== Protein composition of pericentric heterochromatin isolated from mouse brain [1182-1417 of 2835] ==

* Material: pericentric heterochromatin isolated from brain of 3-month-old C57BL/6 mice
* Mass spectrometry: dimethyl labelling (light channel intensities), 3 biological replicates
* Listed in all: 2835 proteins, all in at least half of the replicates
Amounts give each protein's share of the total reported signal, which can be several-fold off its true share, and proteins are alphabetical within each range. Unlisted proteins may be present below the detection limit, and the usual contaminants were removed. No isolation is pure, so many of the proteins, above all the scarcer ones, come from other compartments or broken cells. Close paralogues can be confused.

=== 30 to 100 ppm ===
* Abr, Active breakpoint cluster region-related protein; known location: cell projection and dendritic spine
* Acat1, Acetyl-CoA acetyltransferase, mitochondrial; known location: mitochondrion
* Ahi1, Jouberin; known location: cytoplasm and cytoskeleton
* Anp32b, Acidic leucine-rich nuclear phosphoprotein 32 family member B; known location: nucleus
* Arhgap26, Rho GTPase-activating protein 26; known location: cell junction and focal adhesion
* Atxn2, Ataxin-2; known location: cytoplasm
* Bcl7b, B-cell CLL/lymphoma 7 protein family member B
* Cbx8, Chromobox protein homolog 8; known location: nucleus and chromosome
* Ccdc136, Coiled-coil domain-containing protein 136; known location: cytoplasmic vesicle and secretory vesicle
* Cdk19, Cyclin-dependent kinase 19; known location: cytoplasm and perinuclear region
* Chchd3, MICOS complex subunit Mic19; known location: mitochondrion and cytoplasm
* Cpeb4, Cytoplasmic polyadenylation element-binding protein 4; known location: cytoplasm and cell projection
* Ctdp1, RNA polymerase II subunit A C-terminal domain phosphatase; known location: nucleus and cytoplasm
* Cxxc5, CXXC-type zinc finger protein 5; known location: nucleus and cytoplasm
* Eif4g3, Eukaryotic translation initiation factor 4 gamma 3
* Eno1, Alpha-enolase; known location: cytoplasm and cell membrane
* Epc2, Enhancer of polycomb homolog 2; known location: nucleus
* Grm1, Metabotropic glutamate receptor 1; known location: cell membrane and postsynaptic cell membrane
* Gstm5, Glutathione S-transferase Mu 5; known location: cytoplasm
* Hira, Protein HIRA; known location: nucleus and pml body
* Iars1, Isoleucine--tRNA ligase, cytoplasmic; known location: cytoplasm and cytosol
* Il33, Interleukin-33; known location: nucleus and chromosome
* Jph3, Junctophilin-3; known location: cell membrane and endoplasmic reticulum
* Kdm5c, Lysine-specific demethylase 5C; known location: nucleus
* Map1lc3a, Microtubule-associated protein 1 light chain 3 alpha; known location: endomembrane system and cytoplasmic vesicle
* Map2k7, Dual specificity mitogen-activated protein kinase kinase 7; known location: nucleus and cytoplasm
* Max, Protein max; known location: nucleus and cell projection
* Med18, Mediator of RNA polymerase II transcription subunit 18; known location: nucleus
* Mllt11, Protein AF1q; known location: nucleus and cytoplasm
* Nabp2, SOSS complex subunit B1; known location: nucleus
* Nbas, Neuroblastoma amplified sequence
* Ndufb1, NADH dehydrogenase [ubiquinone] 1 beta subcomplex subunit 1; known location: mitochondrion
* Nfib, Nuclear factor 1 B-type; known location: nucleus
* Nop2, 28S rRNA (cytosine-C(5))-methyltransferase; known location: nucleus and nucleolus
* Q922M7, Ashwin; known location: nucleus
* Riox1, Ribosomal oxygenase 1; known location: nucleus and nucleolus
* Stau2, Double-stranded RNA-binding protein Staufen homolog 2; known location: cytoplasm and nucleus
* Tmx4, Thioredoxin-related transmembrane protein 4; known location: nucleus and endoplasmic reticulum
* Ttc17, Tetratricopeptide repeat protein 17; known location: cytoplasm and cell membrane
* Virma, Protein virilizer homolog; known location: nucleus and nucleoplasm
* Xrcc5, X-ray repair cross-complementing protein 5; known location: nucleus and nucleolus

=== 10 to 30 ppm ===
* Abhd6, Monoacylglycerol lipase ABHD6; known location: late endosome membrane and lysosome
* Ago1, Protein argonaute-1; known location: cytoplasm and p-body
* Aip, AH receptor-interacting protein; known location: cytoplasm
* Ak1, Adenylate kinase isoenzyme 1; known location: cytoplasm
* Alg13, UDP-N-acetylglucosamine transferase subunit ALG13; known location: endoplasmic reticulum
* Anapc5, Anaphase-promoting complex subunit 5; known location: nucleus and cytoplasm
* Ank2, Ankyrin-2; known location: cytoplasm and cytoskeleton
* Arhgef2, Rho guanine nucleotide exchange factor 2; known location: cytoplasm and cytoskeleton
* Arl6ip4, ADP-ribosylation factor-like protein 6-interacting protein 4; known location: nucleus and nucleolus
* Atn1, Atrophin-1; known location: cytoplasm and perinuclear region
* Atp5mg, ATP synthase F(0) complex subunit g, mitochondrial; known location: mitochondrion
* Atp5pb, ATP synthase peripheral stalk subunit b, mitochondrial; known location: mitochondrion
* Atp5pf, ATP synthase peripheral stalk subunit F6, mitochondrial; known location: mitochondrion
* Atp6ap1, V-type proton ATPase subunit S1; known location: endoplasmic reticulum and cytoplasmic vesicle
* Bag1, BAG family molecular chaperone regulator 1; known location: nucleus and cytoplasm
* Bag5, BAG family molecular chaperone regulator 5
* Bdh1, D-beta-hydroxybutyrate dehydrogenase, mitochondrial; known location: mitochondrion
* Bop1, Ribosome biogenesis protein BOP1; known location: nucleus and nucleolus
* Brf1, Transcription factor IIIB 90 kDa subunit; known location: nucleus
* Brpf1, Peregrin; known location: nucleus and chromosome
* Bud13, BUD13 homolog; known location: nucleus
* Caap1, Caspase activity and apoptosis inhibitor 1
* Cacnb4, Voltage-dependent L-type calcium channel subunit beta-4
* Camsap3, Calmodulin-regulated spectrin-associated protein 3; known location: cytoplasm and cytoskeleton
* Capza2, F-actin-capping protein subunit alpha-2
* Cbx4, E3 SUMO-protein ligase CBX4; known location: nucleus
* Cbx6, Chromobox protein homolog 6; known location: nucleus and chromosome
* Cdyl2, Chromodomain Y-like protein 2; known location: nucleus
* Chdh, Choline dehydrogenase, mitochondrial; known location: mitochondrion
* Cisd1, CDGSH iron-sulfur domain-containing protein 1; known location: mitochondrion
* Clasp2, CLIP-associating protein 2; known location: cytoplasm and cytoskeleton
* Cnot7, CCR4-NOT transcription complex subunit 7; known location: nucleus and cytoplasm
* Colgalt1, Procollagen galactosyltransferase 1; known location: endoplasmic reticulum
* Crocc, Rootletin; known location: cytoplasm and cytoskeleton
* Csnk1a1, Casein kinase I isoform alpha; known location: cytoplasm and cytoskeleton
* Csrnp3, Cysteine/serine-rich nuclear protein 3; known location: nucleus
* Ctdspl2, CTD small phosphatase-like protein 2
* Ddx20, Probable ATP-dependent RNA helicase DDX20; known location: cytoplasm and nucleus
* Decr1, 2,4-dienoyl-CoA reductase [(3E)-enoyl-CoA-producing], mitochondrial; known location: mitochondrion
* Dgkz, Diacylglycerol kinase zeta; known location: nucleus and cytoplasm
* Dnajb1, DnaJ homolog subfamily B member 1; known location: cytoplasm and nucleus
* Dnajb4, DnaJ homolog subfamily B member 4; known location: cytoplasm and cell membrane
* Dnajc10, DnaJ homolog subfamily C member 10; known location: endoplasmic reticulum
* Dnajc16, DnaJ homolog subfamily C member 16; known location: endoplasmic reticulum
* Dnmt3a, DNA (cytosine-5)-methyltransferase 3A; known location: nucleus and chromosome
* Dr1, Protein Dr1; known location: nucleus
* Dzank1, Double zinc ribbon and ankyrin repeat-containing protein 1; known location: cytoplasm and cytoskeleton
* Eef1e1, Eukaryotic translation elongation factor 1 epsilon-1; known location: cytoplasm and nucleus
* Eif3b, Eukaryotic translation initiation factor 3 subunit B; known location: cytoplasm and stress granule
* Eif3d, Eukaryotic translation initiation factor 3 subunit D; known location: cytoplasm
* Eif4e, Eukaryotic translation initiation factor 4E; known location: cytoplasm and p-body
* Eloa, Elongin-A; known location: nucleus
* Eno2, Gamma-enolase; known location: cytoplasm and cell membrane
* Epc1, Enhancer of polycomb homolog 1; known location: nucleus and cytoplasm
* Esf1, ESF1 homolog; known location: nucleus and nucleolus
* Esrrg, Estrogen-related receptor gamma; known location: nucleus
* Fkbp3, Peptidyl-prolyl cis-trans isomerase FKBP3; known location: nucleus
* Foxj3, Forkhead box protein J3; known location: nucleus
* Fubp1, Far upstream element-binding protein 1; known location: nucleus
* Gabbr1, Gamma-aminobutyric acid type B receptor subunit 1; known location: cell membrane and postsynaptic cell membrane
* Gcn1, Stalled ribosome sensor GCN1; known location: cytoplasm
* Gigyf2, GRB10-interacting GYF protein 2
* Glul, Glutamine synthetase; known location: cytoplasm and cytosol
* Gmeb1, Glucocorticoid modulatory element-binding protein 1; known location: nucleus and cytoplasm
* Gnao1, Guanine nucleotide-binding protein G(o) subunit alpha; known location: cell membrane and membrane
* Gnl3, Guanine nucleotide-binding protein-like 3; known location: nucleus and nucleolus
* Gtf2h2, General transcription factor IIH subunit 2; known location: nucleus
* Gtf2h4, General transcription factor IIH subunit 4; known location: nucleus
* Gtf2h5, General transcription factor IIH subunit 5; known location: nucleus and cytoplasm
* Hadha, Trifunctional enzyme subunit alpha, mitochondrial; known location: mitochondrion
* Hdac3, Histone deacetylase 3; known location: nucleus and chromosome
* Hmgxb4, High mobility group protein 2-like 1
* Hsp90b1, Endoplasmin; known location: endoplasmic reticulum and sarcoplasmic reticulum lumen
* Hspa2, Heat shock-related 70 kDa protein 2; known location: cytoplasm and cytoskeleton
* Ing4, Inhibitor of growth protein 4; known location: nucleus
* Ipo5, Importin-5; known location: cytoplasm and nucleus
* Kars1, Lysine--tRNA ligase; known location: cytoplasm and cytosol
* Kat5, Histone acetyltransferase KAT5; known location: nucleus and chromosome
* Kdm2a, Lysine-specific demethylase 2A; known location: nucleus and nucleoplasm
* Keap1, Kelch-like ECH-associated protein 1; known location: cytoplasm and nucleus
* Kif1a, Kinesin-like protein KIF1A; known location: cytoplasm and cytoskeleton
* Larp1, La-related protein 1; known location: cytoplasm and cytoplasmic granule
* Lrif1, Ligand-dependent nuclear receptor-interacting factor 1; known location: chromosome and nucleus
* Lsm4, U6 snRNA-associated Sm-like protein LSm4; known location: nucleus
* Lztr1, Leucine-zipper-like transcriptional regulator 1; known location: endomembrane system and recycling endosome
* Mafg, Transcription factor MafG; known location: nucleus
* Mars1, Methionine--tRNA ligase, cytoplasmic; known location: cytoplasm and cytosol
* Mast3, Microtubule-associated serine/threonine-protein kinase 3; known location: cytoplasm
* Maz, Myc-associated zinc finger protein; known location: nucleus
* Mcrip1, Mapk-regulated corepressor-interacting protein 1; known location: nucleus and cytoplasm
* Med19, Mediator of RNA polymerase II transcription subunit 19; known location: nucleus
* Med20, Mediator of RNA polymerase II transcription subunit 20; known location: nucleus
* Mga, MAX gene-associated protein; known location: nucleus
* Morc3, MORC family CW-type zinc finger protein 3; known location: nucleus and nucleoplasm
* Msl1, Male-specific lethal 1 homolog; known location: nucleus and nucleoplasm
* Msl3, MSL complex subunit 3; known location: nucleus
* Mtx2, Metaxin-2; known location: mitochondrion
* Nab1, NGFI-A-binding protein 1; known location: nucleus
* Napa, Alpha-soluble NSF attachment protein; known location: cell membrane
* Ndufa2, NADH dehydrogenase [ubiquinone] 1 alpha subcomplex subunit 2; known location: mitochondrion
* Ndufa4, Cytochrome c oxidase subunit NDUFA4; known location: mitochondrion
* Ndufa6, NADH dehydrogenase [ubiquinone] 1 alpha subcomplex subunit 6; known location: mitochondrion
* Ndufa9, NADH dehydrogenase [ubiquinone] 1 alpha subcomplex subunit 9, mitochondrial; known location: mitochondrion
* Ndufs4, NADH dehydrogenase [ubiquinone] iron-sulfur protein 4, mitochondrial; known location: mitochondrion
* Ndufs8, NADH dehydrogenase [ubiquinone] iron-sulfur protein 8, mitochondrial; known location: mitochondrion
* Nelfa, Negative elongation factor A; known location: nucleus
* Nelfb, Negative elongation factor B; known location: nucleus
* Nfyc, Nuclear transcription factor Y subunit gamma; known location: nucleus
* Nol4l, Nucleolar protein 4-like
* Nrm, Nurim; known location: nucleus
* Nub1, NEDD8 ultimate buster 1; known location: nucleus
* Nudt16l1, Tudor-interacting repair regulator protein; known location: nucleus
* Ogfod1, Prolyl 3-hydroxylase OGFOD1; known location: cytoplasm and nucleus
* Otub1, Ubiquitin thioesterase OTUB1; known location: cytoplasm
* Pbx1, Pre-B-cell leukemia transcription factor 1; known location: nucleus
* Pcf11, Pre-mRNA cleavage complex 2 protein Pcf11; known location: nucleus
* Pcyt1a, Choline-phosphate cytidylyltransferase A; known location: cytoplasm and cytosol
* Pdhb, Pyruvate dehydrogenase E1 component subunit beta, mitochondrial; known location: mitochondrion
* Pfkm, ATP-dependent 6-phosphofructokinase, muscle type; known location: cytoplasm and cell projection
* Phyhip, Phytanoyl-CoA hydroxylase-interacting protein
* Pigt, GPI-anchor transamidase component PIGT; known location: endoplasmic reticulum
* Pitpnm2, Membrane-associated phosphatidylinositol transfer protein 2; known location: endomembrane system and cytoplasm
* Ppp1cc, Serine/threonine-protein phosphatase PP1-gamma catalytic subunit; known location: cytoplasm and nucleus
* Ppp2ca/Ppp2cb, Serine/threonine-protein phosphatase 2A catalytic subunit alpha isoform; known location: cytoplasm and nucleus
* Prdm2, PR domain zinc finger protein 2
* Psma5, Proteasome subunit alpha type-5; known location: cytoplasm and nucleus
* Pum1, Pumilio homolog 1; known location: cytoplasm and p-body
* Purb, Transcriptional regulator protein Pur-beta; known location: nucleus
* Pwwp3a, PWWP domain-containing DNA repair factor 3A; known location: nucleus
* Q80X32, UPF0461 protein C5orf24 homolog
* Qars1, Glutamine--tRNA ligase; known location: cytoplasm and cytosol
* Rars1, Arginine--tRNA ligase, cytoplasmic; known location: cytoplasm and cytosol
* Raver1, Ribonucleoprotein PTB-binding 1; known location: nucleus and cytoplasm
* Rbm19, Probable RNA-binding protein 19; known location: nucleus and nucleolus
* Rbm33, RNA-binding protein 33; known location: nucleus and cytoplasm
* Rfc4, Replication factor C subunit 4; known location: nucleus
* Rfx3, Transcription factor RFX3; known location: nucleus
* Rrp9, U3 small nucleolar RNA-interacting protein 2; known location: nucleus and nucleolus
* Rsbn1, Lysine-specific demethylase 9; known location: nucleus
* Rsrc2, Arginine/serine-rich coiled-coil protein 2
* Sart3, Spliceosome associated factor 3, U4/U6 recycling protein; known location: nucleus and nucleoplasm
* Scaf1, Splicing factor, arginine/serine-rich 19; known location: nucleus
* Scaf11, SR-related CTD-associated factor 11
* Scrt1, Transcriptional repressor scratch 1; known location: nucleus
* Sec63, Translocation protein SEC63 homolog; known location: endoplasmic reticulum
* Septin5, Septin-5; known location: cytoplasm and cytoskeleton
* Setd1a, Histone-lysine N-methyltransferase SETD1A; known location: nucleus and chromosome
* Sgf29, SAGA-associated factor 29; known location: nucleus
* Smndc1, Survival of motor neuron-related-splicing factor 30; known location: nucleus and cajal body
* Spcs1, Signal peptidase complex subunit 1; known location: endoplasmic reticulum
* Sptb, Spectrin beta chain, erythrocytic; known location: cytoplasm and cytoskeleton
* Srbd1, S1 RNA-binding domain-containing protein 1
* Srgap3, SLIT-ROBO Rho GTPase-activating protein 3
* Srpra, Signal recognition particle receptor subunit alpha; known location: endoplasmic reticulum
* Srr, Serine racemase
* Stx1b, Syntaxin-1B; known location: membrane
* Tada2b, Transcriptional adapter
* Tada3, Transcriptional adapter 3; known location: nucleus
* Taf5l, TAF5-like RNA polymerase II p300/CBP-associated factor-associated factor 65 kDa subunit 5L; known location: nucleus
* Taf6l, TAF6-like RNA polymerase II p300/CBP-associated factor-associated factor 65 kDa subunit 6L; known location: nucleus
* Taf7, Transcription initiation factor TFIID subunit 7; known location: nucleus
* Tbl1x, F-box-like/WD repeat-containing protein TBL1X; known location: nucleus
* Tbp/Tbpl2, TATA-box-binding protein; known location: nucleus
* Thap11, THAP domain-containing protein 11; known location: nucleus and cytoplasm
* Thy1, Thy-1 membrane glycoprotein; known location: cell membrane
* Tial1, Nucleolysin TIAR; known location: nucleus and cytoplasm
* Tmco1, Calcium load-activated calcium channel; known location: endoplasmic reticulum and Golgi
* Tmed4, Transmembrane emp24 domain-containing protein 4; known location: endoplasmic reticulum
* Tmem33, Transmembrane protein 33; known location: endoplasmic reticulum and melanosome
* Tmem43, Transmembrane protein 43; known location: endoplasmic reticulum and nucleus
* Tmod2, Tropomodulin-2; known location: cytoplasm and cytoskeleton
* Tmx2, Thioredoxin-related transmembrane protein 2; known location: endoplasmic reticulum and mitochondrion
* Tnpo1, Transportin-1; known location: cytoplasm and nucleus
* Tppp, Tubulin polymerization-promoting protein; known location: Golgi and cytoplasm
* Trim33, E3 ubiquitin-protein ligase TRIM33; known location: nucleus
* Trim66, Tripartite motif-containing protein 66; known location: nucleus
* Trir, Telomerase RNA component interacting RNase
* Trmt1l, tRNA (guanine(27)-N(2))-dimethyltransferase; known location: nucleus and nucleolus
* Tspyl1, Testis-specific Y-encoded-like protein 1; known location: nucleus and nucleolus
* Ubl5, Ubiquitin-like protein 5; known location: cytoplasm and nucleus
* Ublcp1, Ubiquitin-like domain-containing CTD phosphatase 1; known location: nucleus
* Vezf1, Vascular endothelial zinc finger 1
* Vps18, Vacuolar protein sorting-associated protein 18 homolog; known location: late endosome membrane and lysosome
* Wapl, Wings apart-like protein homolog; known location: nucleus and chromosome
* Wiz, Protein Wiz; known location: nucleus
* Ywhah, 14-3-3 protein eta; known location: cytoplasm
* Zbtb18, Zinc finger and BTB domain-containing protein 18; known location: nucleus
* Zfp384, Zinc finger protein 384
* Zfp871, Zinc finger protein 871
* Zfpm2, Zinc finger protein ZFPM2; known location: nucleus
* Zmat2, Zinc finger matrin-type protein 2; known location: nucleus
* Zmat4, Zinc finger matrin-type protein 4; known location: nucleus
* Znf385a, Zinc finger protein 385A; known location: cytoplasm and nucleus
* Znf536, Zinc finger protein 536; known location: nucleus
* Zwint, Outer kinetochore KNL1 complex subunit ZWINT; known location: nucleus and chromosome